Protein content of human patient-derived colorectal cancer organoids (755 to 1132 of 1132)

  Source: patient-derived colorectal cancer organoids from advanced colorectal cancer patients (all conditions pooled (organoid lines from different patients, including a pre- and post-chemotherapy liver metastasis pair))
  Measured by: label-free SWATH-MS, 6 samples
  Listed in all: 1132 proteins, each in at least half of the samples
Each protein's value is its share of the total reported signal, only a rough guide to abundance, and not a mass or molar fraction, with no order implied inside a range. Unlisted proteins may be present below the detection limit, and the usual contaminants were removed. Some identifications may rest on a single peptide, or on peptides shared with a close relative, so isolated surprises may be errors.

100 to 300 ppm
  ACTR2, Actin-related protein 2
  ADSL, Adenylosuccinate lyase
  ARF4, ADP-ribosylation factor 4
  ARPC5, Actin-related protein 2/3 complex subunit 5
  ATP1B1, Sodium/potassium-transporting ATPase subunit beta-1
  ATP5F1EP2, ATP synthase subunit epsilon-like protein, mitochondrial
  ATP5ME, ATP synthase F(0) complex subunit e, mitochondrial
  BCAP31, B-cell receptor-associated protein 31
  BPNT1, 3'(2'),5'-bisphosphate nucleotidase 1
  CALM3, Calmodulin-3
  CAPN2, Calpain-2 catalytic subunit
  CAPRIN1, Caprin-1
  CDK1, Cyclin-dependent kinase 1
  COPS4, COP9 signalosome complex subunit 4
  CSNK2A3, Casein kinase II subunit alpha 3
  CTNND1, Catenin delta-1
  CYP2S1, Cytochrome P450 2S1
  ECHDC1, Ethylmalonyl-CoA decarboxylase
  EIF4H, Eukaryotic translation initiation factor 4H
  FAM162A, Protein FAM162A
  GCN1, Stalled ribosome sensor GCN1
  HUWE1, E3 ubiquitin-protein ligase HUWE1
  MIX23, Protein MIX23
  PDCD4, Programmed cell death protein 4
  PREP, Prolyl endopeptidase
  PRPS2, Ribose-phosphate pyrophosphokinase 2
  PSMB7, Proteasome subunit beta type-7
  PSMD1, 26S proteasome non-ATPase regulatory subunit 1
  PSMD4, 26S proteasome non-ATPase regulatory subunit 4
  REN, Renin
  RPE, Ribulose-phosphate 3-epimerase
  RPL35A, Large ribosomal subunit protein eL33
  RPS9, Small ribosomal subunit protein uS4
  S100A4, Protein S100-A4
  SBDS, Ribosome maturation protein SBDS
  SCARB2, Lysosome membrane protein 2
  SCP2, Sterol carrier protein 2
  SF3A3, Splicing factor 3A subunit 3
  SLC16A1, Monocarboxylate transporter 1
  SLIRP, SRA stem-loop-interacting RNA-binding protein, mitochondrial
  SYNJ2BP, Synaptojanin-2-binding protein
  TBCA, Tubulin-specific chaperone A
  TIGAR, Fructose-2,6-bisphosphatase TIGAR
  TLN1, Talin-1
  TMED4, Transmembrane emp24 domain-containing protein 4
  TOMM40, Mitochondrial import receptor subunit TOM40 homolog
  TTLL12, Tubulin--tyrosine ligase-like protein 12
  USO1, General vesicular transport factor p115

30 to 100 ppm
  ABCB1, ATP-dependent translocase ABCB1
  ACO1, Cytoplasmic aconitate hydratase
  ACYP1, Acylphosphatase-1
  ADRM1, Proteasomal ubiquitin receptor ADRM1
  AIMP2, Aminoacyl tRNA synthase complex-interacting multifunctional protein 2
  AKR1C2, Aldo-keto reductase family 1 member C2
  AKR7A2, Aflatoxin B1 aldehyde reductase member 2
  ALDH3A2, Aldehyde dehydrogenase family 3 member A2
  ALDH5A1, Succinate-semialdehyde dehydrogenase, mitochondrial
  ALYREF, THO complex subunit 4
  AP2B1, AP-2 complex subunit beta
  ARF1, ADP-ribosylation factor 1
  ARF6, ADP-ribosylation factor 6
  ARFGEF2, Brefeldin A-inhibited guanine nucleotide-exchange protein 2
  ARL2, ADP-ribosylation factor-like protein 2
  ARL6IP5, PRA1 family protein 3
  ARPC5L, Actin-related protein 2/3 complex subunit 5-like protein
  ARRB1, Beta-arrestin-1
  ATP5MF, ATP synthase F(0) complex subunit f, mitochondrial
  ATP5PB, ATP synthase peripheral stalk subunit b, mitochondrial
  ATP6V1E1, V-type proton ATPase subunit E 1
  BAG6, Large proline-rich protein BAG6
  BOLA2, BolA-like protein 2
  BUB3, Mitotic checkpoint protein BUB3
  BZW2, eIF5-mimic protein 1
  CAPS, Calcyphosin
  CCDC47, PAT complex subunit CCDC47
  CDH1, Cadherin-1
  CEACAM7, Cell adhesion molecule CEACAM7
  CES1, Liver carboxylesterase 1
  CHDH, Choline dehydrogenase, mitochondrial
  CISD2, CDGSH iron-sulfur domain-containing protein 2
  CKAP4, Cytoskeleton-associated protein 4
  CLPP, ATP-dependent Clp protease proteolytic subunit, mitochondrial
  CMAS, N-acylneuraminate cytidylyltransferase
  CMPK1, UMP-CMP kinase
  COL4A2, Collagen alpha-2(IV) chain
  COPS6, COP9 signalosome complex subunit 6
  COPZ1, Coatomer subunit zeta-1
  CORO1B, Coronin-1B
  COX5B, Cytochrome c oxidase subunit 5B, mitochondrial
  CPVL, Probable serine carboxypeptidase CPVL
  CSDE1, Cold shock domain-containing protein E1
  CST3, Cystatin-C
  CTBP1, C-terminal-binding protein 1
  DARS2, Aspartate--tRNA ligase, mitochondrial
  DBT, Lipoamide acyltransferase component of branched-chain alpha-keto acid dehydrogenase complex, mitochondrial
  DDX1, ATP-dependent RNA helicase DDX1
  DEFA3, Neutrophil defensin 3
  DHRS4, Dehydrogenase/reductase SDR family member 4
  DNAJA1, DnaJ homolog subfamily A member 1
  DNAJB1, DnaJ homolog subfamily B member 1
  DNAJC9, DnaJ homolog subfamily C member 9
  DNM1L, Dynamin-1-like protein
  EHD4, EH domain-containing protein 4
  EIF1AX, Eukaryotic translation initiation factor 1A, X-chromosomal
  FDXR, NADPH:adrenodoxin oxidoreductase, mitochondrial
  FKBP1A, Peptidyl-prolyl cis-trans isomerase FKBP1A
  FKBP2, Peptidyl-prolyl cis-trans isomerase FKBP2
  FKBP3, Peptidyl-prolyl cis-trans isomerase FKBP3
  FTL, Ferritin light chain
  G3BP1, Ras GTPase-activating protein-binding protein 1
  G3BP2, Ras GTPase-activating protein-binding protein 2
  GALE, UDP-glucose 4-epimerase
  GNA13, Guanine nucleotide-binding protein subunit alpha-13
  GPX4, Phospholipid hydroperoxide glutathione peroxidase GPX4
  GRSF1, G-rich sequence factor 1
  H2AC7, Histone H2A type 1-D
  HCCS, Holocytochrome c-type synthase
  HDGF, Hepatoma-derived growth factor
  HDHD2, Haloacid dehalogenase-like hydrolase domain-containing protein 2
  HINT1, Adenosine 5'-monophosphoramidase HINT1
  HNRNPR, Heterogeneous nuclear ribonucleoprotein R
  HPDL, 4-hydroxyphenylpyruvate dioxygenase-like protein
  HSD17B12, Very-long-chain 3-oxoacyl-CoA reductase
  IARS2, Isoleucine--tRNA ligase, mitochondrial
  IPO4, Importin-4
  ITGB4, Integrin beta-4
  KPNA2, Importin subunit alpha-1
  L2HGDH, L-2-hydroxyglutarate dehydrogenase, mitochondrial
  LACTB2, Endoribonuclease LACTB2
  LAD1, Ladinin-1
  LAMTOR2, Ragulator complex protein LAMTOR2
  LARS1, Leucine--tRNA ligase, cytoplasmic
  LBR, Delta(14)-sterol reductase LBR
  LIN7C, Protein lin-7 homolog C
  LMAN1, Protein ERGIC-53
  LSM2, U6 snRNA-associated Sm-like protein LSm2
  LSM7, U6 snRNA-associated Sm-like protein LSm7
  LSS, Lanosterol synthase
  LYRM4, LYR motif-containing protein 4
  LYZ, Lysozyme C
  MAL2, Protein MAL2
  MAPRE1, Microtubule-associated protein RP/EB family member 1
  MCM2, DNA replication licensing factor MCM2
  MCM3, DNA replication licensing factor MCM3
  MCM4, DNA replication licensing factor MCM4
  MCM7, DNA replication licensing factor MCM7
  MCTS1, Malignant T-cell-amplified sequence 1
  MFGE8, Lactadherin
  MIA3, Transport and Golgi organization protein 1 homolog
  MMAB, Corrinoid adenosyltransferase MMAB
  MOB1A, MOB kinase activator 1A
  MOGS, Mannosyl-oligosaccharide glucosidase
  MRPL1, Large ribosomal subunit protein uL1m
  MRPL12, Large ribosomal subunit protein bL12m
  MRPL13, Large ribosomal subunit protein uL13m
  MRPL17, Large ribosomal subunit protein bL17m
  MRPL23, Large ribosomal subunit protein uL23m
  MRPL53, Large ribosomal subunit protein mL53
  MRPS17, Small ribosomal subunit protein uS17m
  MRPS23, Small ribosomal subunit protein mS23
  MTREX, Exosome RNA helicase MTR4
  NAMPT, Nicotinamide phosphoribosyltransferase
  NANS, N-acetylneuraminate-9-phosphate synthase
  NAPA, Alpha-soluble NSF attachment protein
  NAXE, NAD(P)H-hydrate epimerase
  NCBP2, Nuclear cap-binding protein subunit 2
  NCSTN, Nicastrin
  NDUFA13, NADH dehydrogenase [ubiquinone] 1 alpha subcomplex subunit 13
  NDUFB3, NADH dehydrogenase [ubiquinone] 1 beta subcomplex subunit 3
  NDUFV2, NADH dehydrogenase [ubiquinone] flavoprotein 2, mitochondrial
  NEU1, Sialidase-1
  NHP2, H/ACA ribonucleoprotein complex subunit 2
  NIT2, Omega-amidase NIT2
  NUCB1, Nucleobindin-1
  NUP210, Nuclear pore membrane glycoprotein 210
  OLA1, Obg-like ATPase 1
  OSTF1, Osteoclast-stimulating factor 1
  P4HA1, Prolyl 4-hydroxylase subunit alpha-1
  PABPC4, Polyadenylate-binding protein 4
  PABPN1, Polyadenylate-binding protein 2
  PACSIN2, Protein kinase C and casein kinase substrate in neurons protein 2
  PARP1, Poly [ADP-ribose] polymerase 1
  PDCD6, Programmed cell death protein 6
  PDE12, 2',5'-phosphodiesterase 12
  PDHX, Pyruvate dehydrogenase protein X component, mitochondrial
  PDLIM1, PDZ and LIM domain protein 1
  PEPD, Xaa-Pro dipeptidase
  PFDN2, Prefoldin subunit 2
  PFKM, ATP-dependent 6-phosphofructokinase, muscle type
  PFKP, ATP-dependent 6-phosphofructokinase, platelet type
  PGM2, Phosphopentomutase
  PGRMC1, Membrane-associated progesterone receptor component 1
  PGRMC2, Membrane-associated progesterone receptor component 2
  PLIN3, Perilipin-3
  PLPBP, Pyridoxal phosphate homeostasis protein
  PM20D2, Xaa-Arg dipeptidase
  PMPCA, Mitochondrial-processing peptidase subunit alpha
  POF1B, Protein POF1B
  POLDIP2, Polymerase delta-interacting protein 2
  PPP1CA, Serine/threonine-protein phosphatase PP1-alpha catalytic subunit
  PPP1CC, Serine/threonine-protein phosphatase PP1-gamma catalytic subunit
  PRKRA, Interferon-inducible double-stranded RNA-dependent protein kinase activator A
  PRMT1, Protein arginine N-methyltransferase 1
  PRMT5, Protein arginine N-methyltransferase 5
  PROM1, Prominin-1
  PRPS1, Ribose-phosphate pyrophosphokinase 1
  PSMC1, 26S proteasome regulatory subunit 4
  PSMC3, 26S proteasome regulatory subunit 6A
  PSMD12, 26S proteasome non-ATPase regulatory subunit 12
  PSMD3, 26S proteasome non-ATPase regulatory subunit 3
  PSMD5, 26S proteasome non-ATPase regulatory subunit 5
  PSPC1, Paraspeckle component 1
  PUS1, Pseudouridylate synthase 1 homolog
  PXDN, Peroxidasin homolog
  PYCARD, Apoptosis-associated speck-like protein containing a CARD
  PYCR1, Pyrroline-5-carboxylate reductase 1, mitochondrial
  PYGL, Glycogen phosphorylase, liver form
  QSOX1, Sulfhydryl oxidase 1
  RAB1B, Ras-related protein Rab-1B
  RAB5A, Ras-related protein Rab-5A
  RAB5B, Ras-related protein Rab-5B
  RBM25, RNA-binding protein 25
  RBM39, RNA-binding protein 39
  REEP6, Receptor expression-enhancing protein 6
  RHOC, Rho-related GTP-binding protein RhoC
  ROCK2, Rho-associated protein kinase 2
  ROMO1, Reactive oxygen species modulator 1
  RPL13, Large ribosomal subunit protein eL13
  RPL13A, Large ribosomal subunit protein uL13
  RPL14, Large ribosomal subunit protein eL14
  RPL18A, Large ribosomal subunit protein eL20
  RPL23, Large ribosomal subunit protein uL14
  RPL24, Large ribosomal subunit protein eL24
  RPL26, Large ribosomal subunit protein uL24
  RPL4, Large ribosomal subunit protein uL4
  RPL5, Large ribosomal subunit protein uL18
  RPL7A, Large ribosomal subunit protein eL8
  RPL8, Large ribosomal subunit protein uL2
  RPLP1, Large ribosomal subunit protein P1
  RPLP2, Large ribosomal subunit protein P2
  RPRD1B, Regulation of nuclear pre-mRNA domain-containing protein 1B
  RPS29, Small ribosomal subunit protein uS14
  RTCA, RNA 3'-terminal phosphate cyclase
  S100A9, Protein S100-A9
  S100P, Protein S100-P
  SAFB, Scaffold attachment factor B1
  SEPTIN11, Septin-11
  SERBP1, SERPINE1 mRNA-binding protein 1
  SF3B1, Splicing factor 3B subunit 1
  SF3B6, Splicing factor 3B subunit 6
  SGTA, Small glutamine-rich tetratricopeptide repeat-containing protein alpha
  SHMT1, Serine hydroxymethyltransferase, cytosolic
  SLC12A2, Solute carrier family 12 member 2
  SLC1A5, Neutral amino acid transporter B(0)
  SNRNP200, U5 small nuclear ribonucleoprotein 200 kDa helicase
  SNRPD2, Small nuclear ribonucleoprotein Sm D2
  SNRPF, Small nuclear ribonucleoprotein F
  SOD2, Superoxide dismutase [Mn], mitochondrial
  SRP14, Signal recognition particle 14 kDa protein
  SRPRB, Signal recognition particle receptor subunit beta
  SSRP1, FACT complex subunit SSRP1
  STUB1, E3 ubiquitin-protein ligase CHIP
  SUB1, Activated RNA polymerase II transcriptional coactivator p15
  SUGT1, Protein SGT1 homolog
  SUMO2, Small ubiquitin-related modifier 2
  THOC6, THO complex subunit 6
  TM9SF2, Transmembrane 9 superfamily member 2
  TMED10, Transmembrane emp24 domain-containing protein 10
  TMED9, Transmembrane emp24 domain-containing protein 9
  TMEM109, Voltage-gated monoatomic cation channel TMEM109
  TMEM33, Transmembrane protein 33
  TMPO, Lamina-associated polypeptide 2, isoforms beta/gamma
  TOMM20, Mitochondrial import receptor subunit TOM20 homolog
  TPT1, Translationally-controlled tumor protein
  TRIM28, Transcription intermediary factor 1-beta
  TRMT112, Multifunctional methyltransferase subunit TRM112-like protein
  TSNAX, Translin-associated protein X
  TUBB2B, Tubulin beta-2B chain
  TXNDC12, Thioredoxin domain-containing protein 12
  U2AF2, Splicing factor U2AF 65 kDa subunit
  UBE2D3, Ubiquitin-conjugating enzyme E2 D3
  USP5, Ubiquitin carboxyl-terminal hydrolase 5
  USP7, Ubiquitin carboxyl-terminal hydrolase 7
  VARS1, Valine--tRNA ligase
  VBP1, Prefoldin subunit 3
  VPS4B, Vacuolar protein sorting-associated protein 4B
  WARS1, Tryptophan--tRNA ligase, cytoplasmic
  XPNPEP1, Xaa-Pro aminopeptidase 1
  XPO1, Exportin-1

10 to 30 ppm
  ACOT7, Cytosolic acyl coenzyme A thioester hydrolase
  ACOT8, Acyl-coenzyme A thioesterase 8
  ACTR1A, Alpha-centractin
  ADSS2, Adenylosuccinate synthetase isozyme 2
  ASNS, Asparagine synthetase [glutamine-hydrolyzing]
  ASPH, Aspartyl/asparaginyl beta-hydroxylase
  ATP5MK, ATP synthase F(0) complex subunit k, mitochondrial
  ATXN10, Ataxin-10
  BZW1, eIF5-mimic protein 2
  CEL, Bile salt-activated lipase
  CISD1, CDGSH iron-sulfur domain-containing protein 1
  CYB5A, Cytochrome b5
  DFFA, DNA fragmentation factor subunit alpha
  DNAJC3, DnaJ homolog subfamily C member 3
  DTD1, D-aminoacyl-tRNA deacylase 1
  DYNLRB1, Dynein light chain roadblock-type 1
  EHD1, EH domain-containing protein 1
  EIF3H, Eukaryotic translation initiation factor 3 subunit H
  EIF4G2, Eukaryotic translation initiation factor 4 gamma 2
  EXOSC6, Exosome complex component MTR3
  FERMT1, Fermitin family homolog 1
  FIS1, Mitochondrial fission 1 protein
  FXN, Frataxin, mitochondrial
  GLG1, Golgi apparatus protein 1
  GMPPA, Mannose-1-phosphate guanylyltransferase regulatory subunit alpha
  HNRNPA0, Heterogeneous nuclear ribonucleoprotein A0
  IGF2BP2, Insulin-like growth factor 2 mRNA-binding protein 2
  INPP1, Inositol polyphosphate 1-phosphatase
  IPO9, Importin-9
  ISOC2, Isochorismatase domain-containing protein 2
  KTN1, Kinectin
  LETM1, Mitochondrial proton/calcium exchanger protein
  LYPLAL1, Lysophospholipase-like protein 1
  MAT2A, S-adenosylmethionine synthase isoform type-2
  MMS19, MMS19 nucleotide excision repair protein homolog
  MRPL38, Large ribosomal subunit protein mL38
  MRPL39, Large ribosomal subunit protein mL39
  NDUFA2, NADH dehydrogenase [ubiquinone] 1 alpha subcomplex subunit 2
  NDUFA8, NADH dehydrogenase [ubiquinone] 1 alpha subcomplex subunit 8
  NIBAN2, Protein Niban 2
  NOLC1, Nucleolar and coiled-body phosphoprotein 1
  NSFL1C, NSFL1 cofactor p47
  OCIAD1, OCIA domain-containing protein 1
  OCIAD2, OCIA domain-containing protein 2
  PAM16, Mitochondrial import inner membrane translocase subunit TIM16
  PARP4, Protein mono-ADP-ribosyltransferase PARP4
  PGM1, Phosphoglucomutase-1
  PITRM1, Presequence protease, mitochondrial
  POLR2H, DNA-directed RNA polymerases I, II, and III subunit RPABC3
  PPP6C, Serine/threonine-protein phosphatase 6 catalytic subunit
  PTPN1, Tyrosine-protein phosphatase non-receptor type 1
  RAB8A, Ras-related protein Rab-8A
  RAD23B, UV excision repair protein RAD23 homolog B
  RPA1, Replication protein A 70 kDa DNA-binding subunit
  S100A14, Protein S100-A14
  SAMM50, Sorting and assembly machinery component 50 homolog
  SEC23A, Protein transport protein Sec23A
  SEC24C, Protein transport protein Sec24C
  SEC61G, Protein transport protein Sec61 subunit gamma
  STMN1, Stathmin
  TIMM44, Mitochondrial import inner membrane translocase subunit TIM44
  TIMM50, Mitochondrial import inner membrane translocase subunit TIM50
  TINAGL1, Tubulointerstitial nephritis antigen-like
  TM9SF3, Transmembrane 9 superfamily member 3
  TMOD3, Tropomodulin-3
  TOMM70, Mitochondrial import receptor subunit TOM70
  TOR1AIP1, Torsin-1A-interacting protein 1
  TPD52L2, Tumor protein D54
  TXNRD1, Thioredoxin reductase 1, cytoplasmic
  U2AF1, Splicing factor U2AF 35 kDa subunit
  UCHL3, Ubiquitin carboxyl-terminal hydrolase isozyme L3
  UPF1, Regulator of nonsense transcripts 1
  UQCRH, Cytochrome b-c1 complex subunit 6, mitochondrial
  VAMP8, Vesicle-associated membrane protein 8
  VASP, Vasodilator-stimulated phosphoprotein

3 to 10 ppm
  ALDH4A1, Delta-1-pyrroline-5-carboxylate dehydrogenase, mitochondrial
  CPSF6, Cleavage and polyadenylation specificity factor subunit 6
  HEBP2, Heme-binding protein 2
  HMBS, Porphobilinogen deaminase
  ITGB1, Integrin beta-1
  LCN2, Neutrophil gelatinase-associated lipocalin
  MCCC1, Methylcrotonoyl-CoA carboxylase subunit alpha, mitochondrial
  MYH10, Myosin-10
  NUP133, Nuclear pore complex protein Nup133
  PCYT2, Ethanolamine-phosphate cytidylyltransferase
  PELP1, Proline-, glutamic acid- and leucine-rich protein 1
  PPP1R7, Protein phosphatase 1 regulatory subunit 7
  S100A16, Protein S100-A16
  SF3A1, Splicing factor 3A subunit 1